Compounds annotated in raw red guava fruit (Psidium guajava) by LC-MS/MS

Whole raw red guava fruit was extracted with ethanol and analysed by reversed-phase liquid chromatography with tandem mass spectrometry in positive ion mode, as part of a large survey of foods. Compounds were named by matching their fragment spectra against reference libraries, so only a small subset of the fruit's metabolites is annotated.

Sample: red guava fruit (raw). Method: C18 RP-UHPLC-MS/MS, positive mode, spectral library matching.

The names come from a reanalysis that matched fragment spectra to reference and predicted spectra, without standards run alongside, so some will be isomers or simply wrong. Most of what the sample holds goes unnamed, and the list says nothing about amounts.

Citric acid; Ellagic acid; Phenylalanine; Pinocembrin; Tryptophan.

Ellagic acid fits guava, a fruit rich in ellagitannins that release it on hydrolysis. The flavanone pinocembrin has been reported from Psidium guajava. Citric acid and the aromatic amino acids phenylalanine and tryptophan are general plant constituents.